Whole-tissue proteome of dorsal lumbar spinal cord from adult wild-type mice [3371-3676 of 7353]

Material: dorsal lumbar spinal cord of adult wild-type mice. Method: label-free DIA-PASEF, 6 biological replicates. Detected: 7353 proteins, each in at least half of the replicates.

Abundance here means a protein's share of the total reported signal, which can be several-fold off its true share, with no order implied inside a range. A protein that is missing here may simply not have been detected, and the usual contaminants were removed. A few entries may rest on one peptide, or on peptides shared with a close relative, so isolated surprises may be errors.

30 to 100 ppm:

| Gene name | Protein id |
| --- | --- |
| Abhd3 | Q91ZH7 |
| Ankfy1 | Q810B6 |
| Appbp2 | Q9DAX9 |
| Arglu1 | Q3UL36 |
| Arxes1/Arxes2 | C0HK79 |
| As3mt | Q91WU5 |
| Astn1 | Q61137 |
| Atxn2 | O70305 |
| Baiap3 | Q80TT2 |
| Brinp1 | Q920P3 |
| Camsap3 | Q80VC9 |
| Capn7 | Q9R1S8 |
| Cbr3 | Q8K354 |
| Cc2d1a | Q8K1A6 |
| Ccdc22 | Q9JIG7 |
| Cdc37l1 | Q9CZP7 |
| Cdk5rap3 | Q99LM2 |
| Cetn2 | Q9R1K9 |
| Clcn3 | P51791 |
| Cmc2 | Q8K199 |
| Cnih4 | Q9CX13 |
| Cnnm1 | Q0GA42 |
| Commd3 | Q63829 |
| Cox15 | Q8BJ03 |
| Cox7a1 | P56392 |
| Cpd | O89001 |
| Csnk1e | Q9JMK2 |
| Cspg5 | Q71M36 |
| Ctps1 | P70698 |
| Cuedc2 | Q9CXX9 |
| Cyp46a1 | Q9WVK8 |
| Dcun1d2 | Q8BZJ7 |
| Ddrgk1 | Q80WW9 |
| Dgkq | Q6P5E8 |
| Dhcr24 | Q8VCH6 |
| Dhfr | P00375 |
| Dmwd | Q08274 |
| Dnajc7 | Q9QYI3 |
| Dpys | Q9EQF5 |
| Ecpas | Q6PDI5 |
| Eef1e1 | Q9D1M4 |
| Ehd2 | Q8BH64 |
| Eif5a2 | Q8BGY2 |
| Elp2 | Q91WG4 |
| Emc10 | Q3TAS6 |
| Enpp1 | P06802 |
| Etnppl | Q8BWU8 |
| Fbxo6 | Q9QZN4 |
| Fdx1 | P46656 |
| Gabarapl1 | Q8R3R8 |
| Gcc1 | Q9D4H2 |
| Gfpt1 | P47856 |
| Gga3 | Q8BMI3 |
| Gm10881 | Gm10881 |
| Gmpr2 | Q99L27 |
| Gorasp2 | Q99JX3 |
| Grm3 | Q9QYS2 |
| Grm7 | Q68ED2 |
| Gsdme | Q9Z2D3 |
| Gtf2i | Q9ESZ8 |
| H2-Q10 | P01898 |
| Haghl | Q9DB32 |
| Hars2 | Q99KK9 |
| Hddc2 | Q3SXD3 |
| Hdgfl2 | Q3UMU9 |
| Hecw1 | Q8K4P8 |
| Heph | Q9Z0Z4 |
| Hnrnpul1 | Q8VDM6 |
| Hscb | Q8K3A0 |
| Hsd11b1 | P50172 |
| Hsd17b7 | O88736 |
| Htra1 | Q9R118 |
| Iah1 | Q9DB29 |
| Igsf11 | P0C673 |
| Itga1 | Q3V3R4 |
| Jakmip3 | Q5DTN8 |
| Kank4 | Q6P9J5 |
| Kcna6 | Q61923 |
| Kif3a | P28741 |
| Lactb2 | Q99KR3 |
| Lama1 | P19137 |
| Lclat1 | Q3UN02 |
| Lrp2 | A2ARV4 |
| Lrrc7 | Q80TE7 |
| Lrrn1 | Q61809 |
| Lrsam1 | Q80ZI6 |
| Map7 | O88735 |
| Mpdz | Q8VBX6 |
| Mrpl24 | Q9CQ06 |
| Mrpl37 | Q921S7 |
| Mrpl39 | Q9JKF7 |
| Mrpl46 | Q9EQI8 |
| Mrps6 | P58064 |
| Msh6 | P54276 |
| Msmo1 | Q9CRA4 |
| Mta3 | Q924K8 |
| Mvk | Q9R008 |
| Nacad | Q5SWP3 |
| Nagk | Q9QZ08 |
| Ndufaf1 | Q9CWX2 |
| Nsun2 | Q1HFZ0 |
| Odr4 | Q4PJX1 |
| Ogn | Q62000 |
| Olfm1 | O88998 |
| Olfm2 | Q8BM13 |
| Osgep | Q8BWU5 |
| Otud6b | Q8K2H2 |
| Oxa1l | Q8BGA9 |
| Pabpn1 | Q8CCS6 |
| Paqr4 | Q9JJE4 |
| Pbdc1 | Q9D0B6 |
| Pcnp | Q6P8I4 |
| Pcyt1a | P49586 |
| Pde1c | Q64338 |
| Pde4d | Q01063 |
| Penk | P22005 |
| Phlpp1 | Q8CHE4 |
| Pik3c3 | Q6PF93 |
| Pip4p1 | Q3TWL2 |
| Plcb3 | P51432 |
| Pld1 | Q9Z280 |
| Plppr3 | Q7TPB0 |
| Polr2h | Q923G2 |
| Ppp1r12c | Q3UMT1 |
| Ppp4c | P97470 |
| Psmf1 | Q8BHL8 |
| Ptdss2 | Q9Z1X2 |
| Ptpre | P49446 |
| Rab30 | Q923S9 |
| Rabepk | Q8VCH5 |
| Rasgrp2 | Q9QUG9 |
| Rcn1 | Q05186 |
| Rftn1 | Q6A0D4 |
| Rgs7bp | Q8BQP9 |
| Rimkla | Q6PFX8 |
| Rims1 | Q99NE5 |
| Rims3 | Q80U57 |
| Rnf141 | Q99MB7 |
| Rnf170 | Q8CBG9 |
| RO60 | O08848 |
| Rps6ka3 | P18654 |
| Rps6ka5 | Q8C050 |
| Rptor | Q8K4Q0 |
| Rtkn | Q8C6B2 |
| Rufy1 | Q8BIJ7 |
| Rundc3a | O08576 |
| Sars2 | Q9JJL8 |
| Sart1 | Q9Z315 |
| Sec23ip | Q6NZC7 |
| Sec61a1 | P61620 |
| Sf1 | Q64213 |
| Sf3a2 | Q62203 |
| Sigmar1 | O55242 |
| Slc12a6 | Q924N4 |
| Slc2a13 | Q3UHK1 |
| Slc35b2 | Q91ZN5 |
| Slc35f6 | Q8VE96 |
| Slc39a10 | Q6P5F6 |
| Smarca2 | Q6DIC0 |
| Smc1a | Q9CU62 |
| Snap23 | O09044 |
| Specc1 | Q5SXY1 |
| Srp54 | P14576 |
| Stt3b | Q3TDQ1 |
| Syt11 | Q9R0N3 |
| Syvn1 | Q9DBY1 |
| Taco1 | Q8K0Z7 |
| Tceal3/Tceal5 | Q8R0A5 |
| Tgfbi | P82198 |
| Tmem106b | Q80X71 |
| Tmem19 | Q91W52 |
| Tnc | Q80YX1 |
| Tpmt | O55060 |
| Trappc12 | Q8K2L8 |
| Trappc13 | Q3TIR1 |
| Trappc9 | Q3U0M1 |
| Ttc39b | Q8BYY4 |
| Ttyh3 | Q6P5F7 |
| Txndc9 | Q9CQ79 |
| Ufsp2 | Q99K23 |
| Usp46 | P62069 |
| Vps13a | Q5H8C4 |
| Znf830 | Q8R1N0 |

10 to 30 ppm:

| Symbol | Protein id |
| --- | --- |
| Abca2 | P41234 |
| Abca7 | Q91V24 |
| Acbd5 | Q5XG73 |
| Adgrl1 | Q80TR1 |
| Ahsa2 | Q8N9S3 |
| Akr1b7/Akr1b8 | P21300 |
| Akt3 | Q9WUA6 |
| Amt | Q8CFA2 |
| Arsg | Q3TYD4 |
| Atxn2l | Q7TQH0 |
| Bckdk | O55028 |
| Bmp7 | P23359 |
| Bsdc1 | Q80Y55 |
| Cad | B2RQC6 |
| Calcrl | Q9R1W5 |
| Casp3 | P70677 |
| Ccdc43 | Q9CR29 |
| Cdc42bpb | Q7TT50 |
| Celf2 | Q9Z0H4 |
| Clgn | P52194 |
| Cnbp | P53996 |
| Coa7 | Q921H9 |
| Col12a1 | Q60847 |
| Cryl1 | Q99KP3 |
| Csnk1g1/Csnk1g3 | Q8BTH8 |
| Dab2ip | Q3UHC7 |
| Dnajc24 | Q91ZF0 |
| Dpp8 | Q80YA7 |
| Drap1 | Q9D6N5 |
| Dtymk | P97930 |
| Efl1 | Q8C0D5 |
| Elmo2 | Q8BHL5 |
| Enpp4 | Q8BTJ4 |
| Fads2 | Q9Z0R9 |
| Fbn1 | Q61554 |
| Fbxo3 | Q9DC63 |
| Fdx2 | Q9CPW2 |
| Fer | P70451 |
| Fhip2a | Q8CDM8 |
| Fibp | Q9JI19 |
| Gabrg2 | P22723 |
| Glyr1 | Q922P9 |
| Gng3 | P63216 |
| Gosr2 | O35166 |
| Hid1 | Q8R1F6 |
| Il33 | Q8BVZ5 |
| Irgm1 | Q60766 |
| Itpka | Q8R071 |
| Itsn2 | Q9Z0R6 |
| Kcnb1 | Q03717 |
| Kyat1 | Q8BTY1 |
| Lpgat1 | Q91YX5 |
| Lrrc40 | Q9CRC8 |
| Luc7l2 | Q7TNC4 |
| Lyplal1 | Q3UFF7 |
| Map3k4 | O08648 |
| Mrpl13 | Q9D1P0 |
| Mrpl21 | Q9D1N9 |
| Mrpl41 | Q9CQN7 |
| Mtmr7 | Q9Z2C9 |
| Mtss2 | Q6P9S0 |
| Mvb12b | Q6KAU4 |
| Myorg | Q69ZQ1 |
| Naa35 | Q6PHQ8 |
| Ncoa5 | Q91W39 |
| Nipa1 | Q8BHK1 |
| Nras | P08556 |
| Nt5e | Q61503 |
| Ormdl3 | Q9CPZ6 |
| Osbpl2 | Q8BX94 |
| Paox | Q8C0L6 |
| Pde12 | Q3TIU4 |
| Pex13 | Q9D0K1 |
| Pgam2 | O70250 |
| Ppp2r5a | Q6PD03 |
| Prkcd | P28867 |
| Ptrhd1 | D3Z4S3 |
| Rae1 | Q8C570 |
| Rasa2 | P58069 |
| Rragb | Q6NTA4 |
| Selenof | Q9ERR7 |
| Slc25a14 | Q9Z2B2 |
| Slc25a44 | Q8BGF9 |
| Slc39a6 | Q8C145 |
| Slc6a4 | Q60857 |
| Slc7a2 | P18581 |
| Sltm | Q8CH25 |
| Smdt1 | Q9DB10 |
| Spata5 | Spata5 |
| Specc1l | Q2KN98 |
| Srrt | Q99MR6 |
| Stau2 | Q8CJ67 |
| Stk3 | Q9JI10 |
| Tax1bp3 | Q9DBG9 |
| Tbc1d5 | Q80XQ2 |
| Tbc1d9b | Q5SVR0 |
| Tbce | Q8CIV8 |
| Tgoln1 | Q62313 |
| Thyn1 | Q91YJ3 |
| Timm17b | Q9Z0V7 |
| Tm9sf3 | Q9ET30 |
| Tnpo3 | Q6P2B1 |
| Top2b | Q64511 |
| Trpm1 | Q2TV84 |
| Tsc2 | Q61037 |
| Tspan15 | F7BWT7 |
| Tstd3 | Q9D0B5 |
| Ttc38 | A3KMP2 |
| Txlna | Q6PAM1 |
| Ube2j1 | Q9JJZ4 |
| Ubl7 | Q91W67 |
| Ubxn2b | Q0KL01 |
| Ubxn4 | Q8VCH8 |
| Ubxn7 | Q6P5G6 |
| Uckl1 | Q91YL3 |
| Ufl1 | Q8CCJ3 |
| Uqcr11 | Q9CPX8 |
| Uros | P51163 |
| Vcam1 | P29533 |
| Vgf | Q0VGU4 |
| Wipf2 | Q6PEV3 |
| Zdhhc17 | Q80TN5 |
| Zzef1 | Q5SSH7 |